== Drebrin-like protein (Abp1) in Drosophila melanogaster ==

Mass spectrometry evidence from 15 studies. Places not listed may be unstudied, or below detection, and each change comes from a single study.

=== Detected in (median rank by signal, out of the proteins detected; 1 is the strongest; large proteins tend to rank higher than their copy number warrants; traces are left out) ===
  S2R+ cells — rank 1200 of 4200 (1 study)
  head — rank 1600 of 5300 (3 studies, 550 to 1800)
  midgut — rank 940 of 1900 (2 studies, 890 to 1000)
  preblastoderm embryo extract — rank 1300 of 2500 (1 study)
  testis — rank 2100 of 5700 (1 study)
  larva — rank 2100 of 5100 (2 studies, 1900 to 2400)
  prepupa — rank 2900 of 6900 (1 study)

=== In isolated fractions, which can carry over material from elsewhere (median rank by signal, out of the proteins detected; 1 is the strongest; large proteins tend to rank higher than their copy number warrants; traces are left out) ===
  L2-4 cells, cytoplasm — rank 980 of 3300 (1 study)

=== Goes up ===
  P. entomophila infection (16 h) vs uninfected, in dissected guts of adult male Drosophila melanogaster: 1.7x (n=5)
  P. entomophila infection (16 h) vs uninfected, in dissected guts of adult female Drosophila melanogaster: 2.3x (n=5)

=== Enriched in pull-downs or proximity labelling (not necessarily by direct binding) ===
  cytosolic V5-TurboID vs lacZ without TurboID, in NeutrAvidin pull-downs of biotinylated proteins from fat body of Drosophila melanogaster larvae 6 h after wing imaginal disc ablation: quantified only in cytosolic V5-TurboID (n=3)
  MIM-Emerald pull-down vs yw control pull-down, in anti-GFP pull-downs from salivary glands of third instar Drosophila melanogaster larvae: 5.8x (n=4)
  Cmb:GFP with GFP nanobody-TurboID vs flies without Cmb:GFP, in streptavidin pull-downs from testes lysates of Drosophila expressing GFP nanobody-TurboID: 2.2x (n=3)